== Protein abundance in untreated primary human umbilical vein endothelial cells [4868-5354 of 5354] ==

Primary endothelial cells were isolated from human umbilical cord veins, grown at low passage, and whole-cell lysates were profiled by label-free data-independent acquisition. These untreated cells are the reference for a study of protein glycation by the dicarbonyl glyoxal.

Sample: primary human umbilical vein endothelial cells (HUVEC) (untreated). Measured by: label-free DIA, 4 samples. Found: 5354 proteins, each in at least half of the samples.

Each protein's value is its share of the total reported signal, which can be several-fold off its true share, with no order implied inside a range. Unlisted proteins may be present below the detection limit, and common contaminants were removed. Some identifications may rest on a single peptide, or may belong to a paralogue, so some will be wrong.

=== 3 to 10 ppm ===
4-aminobutyrate aminotransferase, mitochondrial (ABAT); Alpha/beta hydrolase domain-containing protein 17B (ABHD17B); Acyl-CoA dehydrogenase family member 11 (ACAD11); Isobutyryl-CoA dehydrogenase, mitochondrial (ACAD8); Alkaline ceramidase 3 (ACER3); Atypical chemokine receptor 3 (ACKR3); Medium-chain acyl-CoA ligase ACSF2, mitochondrial (ACSF2); Activin receptor type-1 (ACVR1); Adhesion G protein-coupled receptor E5 (ADGRE5); ATPase family gene 2 protein homolog B (AFG2B); Anaphase-promoting complex subunit 2 (ANAPC2); Ankyrin repeat domain-containing protein 1 (ANKRD1); Ankyrin repeat domain-containing protein 13A (ANKRD13A).
Serine/threonine-protein phosphatase 6 regulatory ankyrin repeat subunit A (ANKRD28); AP-5 complex subunit beta-1 (AP5B1); DNA dC->dU-editing enzyme APOBEC-3C (APOBEC3C); Aprataxin (APTX); Arf-GAP with Rho-GAP domain, ANK repeat and PH domain-containing protein 1 (ARAP1); Protein ARK2N (ARK2N); Beta-arrestin-2 (ARRB2); ATPase family AAA domain-containing protein 2 (ATAD2/ATAD2B); Cysteine protease ATG4A (ATG4A); Probable phospholipid-transporting ATPase IIB (ATP9B/ATP9A); Ataxin-3 (ATXN3); Aurora kinase B (AURKB); Beta-1,4-glucuronyltransferase 1 (B4GAT1).
Bcl2-associated agonist of cell death (BAD); BAG family molecular chaperone regulator 1 (BAG1); BAG family molecular chaperone regulator 4 (BAG4); 2-oxoisovalerate dehydrogenase subunit beta, mitochondrial (BCKDHB); BET1-like protein (BET1L); Bridging integrator 3 (BIN3); Biogenesis of lysosome-related organelles complex 1 subunit 4 (BLOC1S4); Biogenesis of lysosome-related organelles complex 1 subunit 5 (BLOC1S5); Biorientation of chromosomes in cell division protein 1 (BOD1); BolA-like protein 3 (BOLA3); BRCA1-associated protein (BRAP); TATA-binding protein-associated factor 172 (BTAF1); Uncharacterized protein C11orf16 (C11orf16).
UPF0711 protein C18orf21 (C18orf21); Uncharacterized protein C1orf50 (C1orf50); Uncharacterized protein C3orf38 (C3orf38); UPF0489 protein C5orf22 (C5orf22); Cell adhesion molecule 4 (CADM4); Adenylyl cyclase-associated protein 2 (CAP2); Coiled-coil and C2 domain-containing protein 1B (CC2D1B); Girdin (CCDC88A); Cerebral cavernous malformations 2 protein (CCM2); Cyclin-C (CCNC); Programmed cell death 1 ligand 1 (CD274); Macrosialin (CD68); Cadherin-2 (CDH2).
Cyclin-dependent kinase inhibitor 1 (CDKN1A); Cyclin-dependent kinase inhibitor 1B (CDKN1B); Centrosomal protein of 41 kDa (CEP41); Chromodomain-helicase-DNA-binding protein 1-like (CHD1L); Rab proteins geranylgeranyltransferase component A 1 (CHM); Inhibitor of nuclear factor kappa-B kinase subunit alpha (CHUK); CBY1-interacting BAR domain-containing protein 2 (CIBAR2); Cyclin-dependent kinase 2-interacting protein (CINP); Dual specificity protein kinase CLK2 (CLK2); CCR4-NOT transcription complex subunit 10 (CNOT10); Cytochrome c oxidase assembly factor 7 (COA7); Conserved oligomeric Golgi complex subunit 1 (COG1); Conserved oligomeric Golgi complex subunit 7 (COG7).
COP9 signalosome complex subunit 9 (COPS9); NADPH-dependent 3-demethoxyubiquinone 3-hydroxylase, mitochondrial (COQ7); Carboxypeptidase E (CPE); Copine-2 (CPNE2); Ceramide-1-phosphate transfer protein (CPTP); Casein kinase I isoform gamma-1 (CSNK1G1); Pre-mRNA-splicing factor CWC22 homolog (CWC22); Sterol 26-hydroxylase, mitochondrial (CYP27A1); Diacylglycerol lipase-beta (DAGLB); Death-associated protein kinase 1 (DAPK1); Triacylglycerol hydrolase DDHD2 (DDHD2); Probable ATP-dependent RNA helicase DDX10 (DDX10); Desumoylating isopeptidase 1 (DESI1).
Deoxyguanosine kinase, mitochondrial (DGUOK); Deoxyhypusine synthase (DHPS); Dehydrogenase/reductase SDR family member 1 (DHRS1); Putative pre-mRNA-splicing factor ATP-dependent RNA helicase DHX32 (DHX32); Endoribonuclease Dicer (DICER1); DnaJ homolog subfamily C member 21 (DNAJC21); DNA (cytosine-5)-methyltransferase 3A (DNMT3A); Dedicator of cytokinesis protein 10 (DOCK10); Dedicator of cytokinesis protein 7 (DOCK7); Dolichol kinase (DOLK); Dihydropyrimidinase-related protein 4 (DPYSL4); E3 ubiquitin-protein ligase DTX3L (DTX3L); tRNA-dihydrouridine(47) synthase [NAD(P)(+)]-like (DUS3L).
Dual specificity protein phosphatase 12 (DUSP12); Cytoplasmic dynein 1 intermediate chain 1 (DYNC1I1); Dynein light chain Tctex-type 3 (DYNLT3); Nondiscriminating glutamyl-tRNA synthetase EARS2, mitochondrial (EARS2); Protein 4.1 (EPB41); Band 4.1-like protein 1 (EPB41L1); Band 4.1-like protein 5 (EPB41L5); DNA excision repair protein ERCC-1 (ERCC1); ESF1 homolog (ESF1); Exostosin-2 (EXT2); Protein FAM118A (FAM118A); Protein FAM210A (FAM210A); Protein FAM234A (FAM234A).
Protein FAM89A (FAM89A); FERM, ARHGEF and pleckstrin domain-containing protein 1 (FARP1); F-box only protein 30 (FBXO30); Squalene synthase (FDFT1); FYVE, RhoGEF and PH domain-containing protein 4 (FGD4); Vascular endothelial growth factor receptor 3 (FLT4); Fructosamine-3-kinase (FN3K); Forkhead box protein P1 (FOXP1); Folylpolyglutamate synthase, mitochondrial (FPGS); FERM domain-containing protein 4B (FRMD4B); FUN14 domain-containing protein 1 (FUNDC1); GA-binding protein subunit beta-1 (GABPB1); Gamma-glutamylaminecyclotransferase (GGACT).
G kinase-anchoring protein 1 (GKAP1); Bifunctional UDP-N-acetylglucosamine 2-epimerase/N-acetylmannosamine kinase (GNE); Golgin subfamily A member 1 (GOLGA1); Glycerol-3-phosphate acyltransferase 4 (GPAT4); G patch domain-containing protein 4 (GPATCH4); Protein GPR108 (GPR108); G-protein coupled receptor 143 (GPR143); G-protein coupled receptor family C group 5 member B (GPRC5B); G-protein-signaling modulator 1 (GPSM1); Maleylacetoacetate isomerase (GSTZ1); General transcription factor IIH subunit 1 (GTF2H1); General transcription factor IIH subunit 2 (GTF2H2/GTF2H2C); General transcription factor IIH subunit 3 (GTF2H3).
General transcription factor IIH subunit 5 (GTF2H5); General transcription factor 3C polypeptide 2 (GTF3C2); Translation factor GUF1, mitochondrial (GUF1); HAUS augmin-like complex subunit 3 (HAUS3); HAUS augmin-like complex subunit 4 (HAUS4); HAUS augmin-like complex subunit 8 (HAUS8); HEAT repeat-containing protein 5A (HEATR5A); HEAT repeat-containing protein 6 (HEATR6); Helicase-like transcription factor (HLTF); High mobility group protein 20A (HMG20A); High mobility group nucleosome-binding domain-containing protein 3 (HMGN3); HMG domain-containing protein 4 (HMGXB4); Serpin-like protein HMSD (HMSD).
4-hydroxyphenylpyruvate dioxygenase-like protein (HPDL); Hyccin (HYCC1); DNA-binding protein inhibitor ID-3 (ID3); Gamma-interferon-inducible lysosomal thiol reductase (IFI30); Antiviral innate immune response effector IFIT1 (IFIT1); Intraflagellar transport protein 20 homolog (IFT20); Protein IMPACT (IMPACT); Inositol polyphosphate-4-phosphatase type I A (INPP4A); Integrator complex subunit 2 (INTS2); Integrator complex subunit 4 (INTS4); Inositol hexakisphosphate kinase 1 (IP6K1); Interleukin-1 receptor-associated kinase 4 (IRAK4); Iron-responsive element-binding protein 2 (IREB2).
T-cell immunomodulatory protein (ITFG1); Inositol 1,4,5-trisphosphate-gated calcium channel ITPR1 (ITPR1); Vascular endothelial growth factor receptor 2 (KDR); KH homology domain-containing protein 4 (KHDC4); Kinase D-interacting substrate of 220 kDa (KIDINS220); Kinesin-like protein KIF3A (KIF3A); Kinesin-like protein KIFC1 (KIFC1); Protein KTI12 homolog (KTI12); Lethal(3)malignant brain tumor-like protein 3 (L3MBTL3); Purine nucleoside phosphorylase LACC1 (LACC1); DNA ligase 4 (LIG4); Lethal(2) giant larvae protein homolog 1 (LLGL1); Lysosomal cobalamin transport escort protein LMBD1 (LMBRD1).
Leupaxin (LPXN); Low-density lipoprotein receptor-related protein 10 (LRP10); Leucine-rich repeat-containing protein 1 (LRRC1); Leucine-rich repeat-containing protein 14 (LRRC14); Leucine-rich repeat-containing protein 41 (LRRC41); Leucine-rich repeat-containing protein 42 (LRRC42); ADP-ribose glycohydrolase MACROD1 (MACROD1); Melanoma-associated antigen D1 (MAGED1); Mitochondrial assembly of ribosomal large subunit protein 1 (MALSU1); Mitogen-activated protein kinase kinase kinase 20 (MAP3K20); Mitogen-activated protein kinase kinase kinase 3 (MAP3K3); Mitogen-activated protein kinase kinase kinase 4 (MAP3K4); Target of rapamycin complex 2 subunit MAPKAP1 (MAPKAP1).
Microtubule-associated protein RP/EB family member 3 (MAPRE3); Mediator of DNA damage checkpoint protein 1 (MDC1); NADP-dependent malic enzyme, mitochondrial (ME3); Mediator of RNA polymerase II transcription subunit 9 (MED9); Hepatocyte growth factor receptor (MET); 12S rRNA N(4)-cytidine methyltransferase METTL15 (METTL15); Alpha-1,3-mannosyl-glycoprotein 4-beta-N-acetylglucosaminyltransferase B (MGAT4B); [F-actin]-monooxygenase MICAL3 (MICAL3); MIF4G domain-containing protein (MIF4GD); Target of rapamycin complex subunit LST8 (MLST8); Corrinoid adenosyltransferase MMAB (MMAB); Neprilysin (MME); Adenylyltransferase and sulfurtransferase MOCS3 (MOCS3).
Vacuolar fusion protein MON1 homolog B (MON1B); Mitochondrial pyruvate carrier 1 (MPC1); Multiple PDZ domain protein (MPDZ); M-phase phosphoprotein 6 (MPHOSPH6); Myocardin-related transcription factor B (MRTFB); DNA mismatch repair protein Msh3 (MSH3); ATP synthase F(0) complex subunit 8 (MT-ATP8); Metallothionein-1E (MT1E); Microtubule-associated tumor suppressor 1 (MTUS1); Mucin-5B (MUC5B); NAD kinase 2, mitochondrial (NADK2); H/ACA ribonucleoprotein complex non-core subunit NAF1 (NAF1); Nucleosome assembly protein 1-like 5 (NAP1L5).
Arylamine N-acetyltransferase 1 (NAT1); Condensin-2 complex subunit D3 (NCAPD3); Condensin-2 complex subunit G2 (NCAPG2); Neurochondrin (NCDN); Nuclear receptor coactivator 4 (NCOA4); NADH dehydrogenase [ubiquinone] 1 alpha subcomplex subunit 1 (NDUFA1); Nucleolus and neural progenitor protein (NEPRO); NF-kappa-B inhibitor epsilon (NFKBIE); NHS-like protein 2 (NHSL2); Protein Niban 1 (NIBAN1); Ninjurin-1 (NINJ1); Nipped-B-like protein (NIPBL); Protein NipSnap homolog 3B (NIPSNAP3B).
NF-kappa-B-repressing factor (NKRF); Histone-lysine N-methyltransferase NSD2 (NSD2); E3 SUMO-protein ligase NSE2 (NSMCE2); 5-cytosine rRNA methyltransferase NSUN4 (NSUN4); Iron-sulfur cluster transfer protein NUBPL (NUBPL); Nucleotide triphosphate diphosphatase NUDT15 (NUDT15); Origin recognition complex subunit 4 (ORC4); ORM1-like protein 2 (ORMDL2); OTU domain-containing protein 4 (OTUD4); PAXIP1-associated glutamate-rich protein 1 (PAGR1); Pannexin-1 (PANX1); mRNA (2'-O-methyladenosine-N(6)-)-methyltransferase (PCIF1); 3-phosphoinositide-dependent protein kinase 1 (PDPK1).
Platelet endothelial aggregation receptor 1 (PEAR1); Geranylgeranyl transferase type-1 subunit beta (PGGT1B); Pyroglutamyl-peptidase 1 (PGPEP1); Polyhomeotic-like protein 2 (PHC2); Lysine-specific demethylase PHF2 (PHF2); Phosphatidylinositol 4,5-bisphosphate 3-kinase catalytic subunit alpha isoform (PIK3CA); Phosphatidylinositol 4-phosphate 5-kinase type-1 gamma (PIP5K1C); Piwi-like protein 2 (PIWIL2); cAMP-dependent protein kinase inhibitor alpha (PKIA); Urokinase plasminogen activator surface receptor (PLAUR); Pleckstrin-2 (PLEK2); Perilipin-2 (PLIN2); Plexin-A1 (PLXNA1).
DNA-directed RNA polymerase III subunit RPC1 (POLR3A); Ribonuclease P protein subunit p29 (POP4); Ribonuclease P protein subunit p20 (POP7); Inositol hexakisphosphate and diphosphoinositol-pentakisphosphate kinase 2 (PPIP5K2); E3 ubiquitin-protein ligase PPP1R11 (PPP1R11); 5'-AMP-activated protein kinase subunit beta-2 (PRKAB2); Protein kinase C iota type (PRKCI); Prostaglandin reductase 3 (PTGR3); Prostaglandin G/H synthase 2 (PTGS2); Protein tyrosine phosphatase type IVA 1 (PTP4A1); Tyrosine-protein phosphatase non-receptor type 9 (PTPN9); PX domain-containing protein kinase-like protein (PXK); Peroxisomal membrane protein 2 (PXMP2).
Ras-related protein Rab-22A (RAB22A); Ras-related protein Rab-6C (RAB6C); Rap guanine nucleotide exchange factor 6 (RAPGEF6/RAPGEF2); E3 ubiquitin-protein ligase RBBP6 (RBBP6); Probable RNA-binding protein 19 (RBM19); E3 ubiquitin-protein ligase RING1 (RING1); Serine/threonine-protein kinase RIO3 (RIOK3); Receptor-interacting serine/threonine-protein kinase 2 (RIPK2); Regulator of MON1-CCZ1 complex (RMC1); E3 ubiquitin-protein transferase RMND5A (RMND5A); Rho-related GTP-binding protein RhoE (RND3); E3 ubiquitin-protein ligase RNF113A (RNF113A); E3 ubiquitin-protein ligase RING2 (RNF2).
Retinitis pigmentosa 1-like 1 protein (RP1L1); Ribosome production factor 1 (RPF1); Ribosomal RNA-processing protein 7 homolog A (RRP7A); Serine/Arginine-related protein 53 (RSRC1); Retinoic acid receptor RXR-alpha (RXRA/RXRB); Protein S100-A9 (S100A9); Protein S100-P (S100P); Protein Smaug homolog 1 (SAMD4A); Protein Smaug homolog 2 (SAMD4B); SAM and SH3 domain-containing protein 1 (SASH1); Splicing factor, arginine/serine-rich 19 (SCAF1); Stearoyl-CoA desaturase (SCD); Succinate dehydrogenase assembly factor 2, mitochondrial (SDHAF2).
Epimerase family protein SDR39U1 (SDR39U1); SEC14-like protein 1 (SEC14L1); Septin-5 (SEPTIN5); Serine incorporator 1 (SERINC1); Splicing factor, suppressor of white-apricot homolog (SFSWAP); SH2 domain-containing protein 3C (SH2D3C); Protein Shroom4 (SHROOM4); Solute carrier family 25 member 32 (SLC25A32); Sulfate transporter (SLC26A2); CMP-sialic acid transporter (SLC35A1); Glucose-6-phosphate exchanger SLC37A4 (SLC37A4); Solute carrier family 41 member 3 (SLC41A3); SWI/SNF-related matrix-associated actin-dependent regulator of chromatin subfamily A member 1 (SMARCA1).
snRNA-activating protein complex subunit 1 (SNAPC1); Sorting nexin-33 (SNX33); Sorting nexin-7 (SNX7); Transcription factor Sp3 (SP3); 28S rRNA (uridine-N(3))-methyltransferase (SPOUT1); STING ER exit protein (STEEP1); Sulfotransferase 1A1 (SULT1A1/SULT1A2); Synaptotagmin-11 (SYT11); Transforming acidic coiled-coil-containing protein 3 (TACC3); Transcription initiation factor TFIID subunit 4 (TAF4); Transcription initiation factor TFIID subunit 6 (TAF6); Transcription initiation factor TFIID subunit 7 (TAF7); RISC-loading complex subunit TARBP2 (TARBP2).
TBC1 domain family member 22A (TBC1D22A); Tubulin-specific chaperone cofactor E-like protein (TBCEL); Transcriptional enhancer factor TEF-1 (TEAD1/TEAD4/TEAD2/…); Transcription elongation factor, mitochondrial (TEFM); Telomeric repeat-binding factor 2 (TERF2); Tissue factor pathway inhibitor (TFPI); Transforming growth factor beta-2 proprotein (TGFB2); Threonine synthase-like 1 (THNSL1); Protein timeless homolog (TIMELESS); Metalloproteinase inhibitor 2 (TIMP2); Tubulointerstitial nephritis antigen-like (TINAGL1); Tight junction-associated protein 1 (TJAP1); TLE family member 5 (TLE5).
Serine/threonine-protein kinase tousled-like 2 (TLK2); Transmembrane protein 120A (TMEM120A); Transmembrane protein 161A (TMEM161A); Transmembrane protein 181 (TMEM181); Transmembrane protein 237 (TMEM237); Membralin (TMEM259); Transmembrane protein 59 (TMEM59); Tumor necrosis factor alpha-induced protein 8-like protein 1 (TNFAIP8L1); Tumor necrosis factor alpha-induced protein 8-like protein 3 (TNFAIP8L3); TRAF2 and NCK-interacting protein kinase (TNIK); Trinucleotide repeat-containing gene 6C protein (TNRC6C); DNA topoisomerase 3-alpha (TOP3A); TOX high mobility group box family member 4 (TOX4).
Targeting protein for Xklp2 (TPX2); TraB domain-containing protein (TRABD); TNF receptor-associated factor 6 (TRAF6); Tripartite motif-containing protein 3 (TRIM3); Tripartite motif-containing protein 44 (TRIM44); Tripartite motif-containing protein 59 (TRIM59); E3 ubiquitin-protein ligase TRIM65 (TRIM65); tRNA (guanine(27)-N(2))-dimethyltransferase (TRMT1L); Transformation/transcription domain-associated protein (TRRAP); Tuberin (TSC2); Tetratricopeptide repeat protein 17 (TTC17); Tetratricopeptide repeat protein 19, mitochondrial (TTC19); Tetratricopeptide repeat protein 21B (TTC21B).
TELO2-interacting protein 1 homolog (TTI1); TELO2-interacting protein 2 (TTI2); Gamma-tubulin complex component 4 (TUBGCP4); Speckle targeted PIP5K1A-regulated poly(A) polymerase (TUT1); Ubiquitin-conjugating enzyme E2 D3 (UBE2D3); Ubiquitin-conjugating enzyme E2 variant 3 (UEVLD); Serine/threonine-protein kinase ULK3 (ULK3); Protein unc-119 homolog B (UNC119B); Regulator of nonsense transcripts 3B (UPF3B); Ubiquinol-cytochrome-c reductase complex assembly factor 3 (UQCC3); Ubiquinol-cytochrome c reductase complex assembly factor 6 (UQCC6); Unconventional prefoldin RPB5 interactor 1 (URI1); Ubiquitin carboxyl-terminal hydrolase 17-like protein 13 (USP17L13).
Ubiquitin carboxyl-terminal hydrolase 19 (USP19); Ubiquitin carboxyl-terminal hydrolase 22 (USP22); Ubiquitin carboxyl-terminal hydrolase 25 (USP25); Vang-like protein 1 (VANGL1); Syndetin (VPS50); Vacuolar protein sorting-associated protein 8 homolog (VPS8); Actin-binding protein WASF1 (WASF1); NEDD4-like E3 ubiquitin-protein ligase WWP2 (WWP2); Exportin-6 (XPO6); YY1-associated factor 2 (YAF2); Splicing factor YJU2 (YJU2); Zinc finger and BTB domain-containing protein 2 (ZBTB2); Zinc finger and BTB domain-containing protein 7A (ZBTB7A).
Zinc finger CCCH domain-containing protein 18 (ZC3H18); Zinc finger CCHC-type and RNA-binding motif-containing protein 1 (ZCRB1); Palmitoyltransferase ZDHHC17 (ZDHHC17); Zinc finger protein 148 (ZNF148); Zinc finger protein 22 (ZNF22); Zinc finger protein 384 (ZNF384); Zinc finger protein 579 (ZNF579); Zinc-regulated GTPase metalloprotein activator 1F (ZNG1F/ZNG1C/ZNG1E/…); Zinc finger SWIM domain-containing protein 8 (ZSWIM8).

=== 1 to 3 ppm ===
Alpha-actinin-3 (ACTN3); Actin-related protein 5 (ACTR5); Ferroptosis suppressor protein 1 (AIFM2); Androgen-induced gene 1 protein (AIG1); A-kinase anchor protein 1, mitochondrial (AKAP1); Ankyrin repeat and SAM domain-containing protein 1A (ANKS1A); Rho GTPase-activating protein 24 (ARHGAP24); Armadillo-like helical domain-containing protein 3 (ARMH3); Cysteine protease ATG4C (ATG4C); BCL2/adenovirus E1B 19 kDa protein-interacting protein 3 (BNIP3); BLOC-1-related complex subunit 7 (BORCS7); Complement C3 (C3); Carnosine N-methyltransferase (CARNMT1); Protein CASC3 (CASC3); Mitochondrial tRNA methylthiotransferase CDK5RAP1 (CDK5RAP1); CASP8 and FADD-like apoptosis regulator (CFLAR); Chromosome transmission fidelity protein 18 homolog (CHTF18); Di-N-acetylchitobiase (CTBS).
Cullin-7 (CUL7); E2F-associated phosphoprotein (EAPP); EF-hand calcium-binding domain-containing protein 6 (EFCAB6); Echinoderm microtubule-associated protein-like 2 (EML2); Leucine repeat adapter protein 25 (FAM89B); F-box/WD repeat-containing protein 11 (FBXW11); Acyl-coenzyme A diphosphatase FITM2 (FITM2); Homeobox protein GBX-2 (GBX2); Transmembrane glycoprotein NMB (GPNMB); Very-long-chain (3R)-3-hydroxyacyl-CoA dehydratase 2 (HACD2); HAUS augmin-like complex subunit 6 (HAUS6); SOSS complex subunit C (INIP); Involucrin (IVL); BTB/POZ domain-containing adapter for CUL3-mediated RhoA degradation protein 3 (KCTD10); Kinesin-like protein KIF13A (KIF13A); Leucine-rich repeat-containing protein 58 (LRRC58); MAL-like protein (MALL); Alpha-mannosidase 2x (MAN2A2).
Microtubule-associated protein 1A (MAP1A); MAP/microtubule affinity-regulating kinase 3 (MARK3); MAU2 chromatid cohesion factor homolog (MAU2); Myoglobin (MB); Mediator of RNA polymerase II transcription subunit 31 (MED31); Misshapen-like kinase 1 (MINK1); Max-binding protein MNT (MNT); Cytochrome c oxidase subunit 3 (MT-CO3); N-alpha-acetyltransferase 30 (NAA30); Neuron navigator 1 (NAV1); Protein NDRG2 (NDRG2); Non-homologous end-joining factor 1 (NHEJ1); Partitioning defective 3 homolog (PARD3); Pleckstrin homology-like domain family A member 3 (PHLDA3); Paired mesoderm homeobox protein 2B (PHOX2B); GPI alpha-1,2-mannosyltransferase 3 (PIGB); Tissue-type plasminogen activator (PLAT); Xaa-Arg dipeptidase (PM20D2).
DNA polymerase subunit gamma-2 (POLG2); Exopolyphosphatase PRUNE1 (PRUNE1); Receptor-type tyrosine-protein phosphatase kappa (PTPRK); RanBP-type and C3HC4-type zinc finger-containing protein 1 (RBCK1); GTP-binding protein Rit1 (RIT1); Ribonuclease H2 subunit B (RNASEH2B); 2-5A-dependent ribonuclease (RNASEL); Putative RNA polymerase II subunit B1 CTD phosphatase RPAP2 (RPAP2); SWI/SNF-related matrix-associated actin-dependent regulator of chromatin subfamily A-like protein 1 (SMARCAL1); Single-pass membrane and coiled-coil domain-containing protein 4 (SMCO4); Telomerase-binding protein EST1A (SMG6); Sphingomyelin phosphodiesterase 2 (SMPD2); Sorting nexin-16 (SNX16); Mitochondrial inner membrane m-AAA protease component paraplegin (SPG7); Thymidine kinase 2, mitochondrial (TK2); Transmembrane and coiled-coil domain-containing protein 3 (TMCO3); Transmembrane protein 9B (TMEM9B); TRAF-type zinc finger domain-containing protein 1 (TRAFD1).
E3 ubiquitin-protein ligase TRIM38 (TRIM38); E3 ubiquitin-protein ligase TRIM52 (TRIM52); Hamartin (TSC1); Gamma-tubulin complex component 5 (TUBGCP5); BRCA1-A complex subunit RAP80 (UIMC1); Valine--tRNA ligase, mitochondrial (VARS2); Zinc finger MYM-type protein 3 (ZMYM3); Zinc finger protein 618 (ZNF618); Zinc finger protein 800 (ZNF800); Protein zyg-11 homolog B (ZYG11B).

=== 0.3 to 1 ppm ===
V-type proton ATPase subunit e 1 (ATP6V0E1); Histone H3-like centromeric protein A (CENPA); Cilia- and flagella-associated protein 36 (CFAP36); CREB-binding protein (CREBBP); Protein lifeguard 1 (GRINA); Protein jagged-1 (JAG1); BTB/POZ domain-containing protein KCTD9 (KCTD9); Glucocorticoid receptor (NR3C1); Nucleolar and spindle-associated protein 1 (NUSAP1); Cell cycle checkpoint control protein RAD9A (RAD9A); Ral GTPase-activating protein subunit alpha-1 (RALGAPA1); E3 ubiquitin-protein ligase RNF149 (RNF149); Semenogelin-1 (SEMG1).
Transcription factor SOX-4 (SOX4); Transcription factor E2-alpha (TCF3); Zinc finger protein 280C (ZNF280C).

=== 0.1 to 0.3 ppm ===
UPF0688 protein C1orf174 (C1orf174); Protein AF-17 (MLLT6); Mitochondrial import inner membrane translocase subunit Tim17-B (TIMM17B).